Title: Human buccal mucosa: oral leukoplakia lesions versus normal-looking adjacent mucosa

Oral leukoplakia is a white, potentially malignant patch of the oral mucosa that can progress to squamous cell carcinoma, most often in tobacco users. Buccal mucosa biopsies diagnosed as leukoplakia on clinical and histological grounds were compared with normal-looking mucosa taken about 5 mm from leukoplakic lesions. The comparison tissue was not truly healthy, because normal mucosa could not be obtained for ethical reasons, and much of it showed epithelial hyperplasia.

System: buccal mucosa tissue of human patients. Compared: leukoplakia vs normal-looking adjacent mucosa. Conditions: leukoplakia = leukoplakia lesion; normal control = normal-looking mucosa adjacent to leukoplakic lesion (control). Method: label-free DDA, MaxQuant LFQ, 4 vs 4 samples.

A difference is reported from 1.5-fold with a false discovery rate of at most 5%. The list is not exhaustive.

Of 697 proteins compared, none was higher and 1 lower in “leukoplakia” than in “normal control”.

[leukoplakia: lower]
gene	fold	same_direction_in
SERPINB1	12×	3/3

One protein passes the test: leukocyte elastase inhibitor (SERPINB1), a serpin that restrains neutrophil proteases and is also made by epithelial cells, is about 12-fold lower in leukoplakia. Because the comparison tissue lay next to lesions and was often hyperplastic, differences from truly healthy mucosa may be larger than seen here.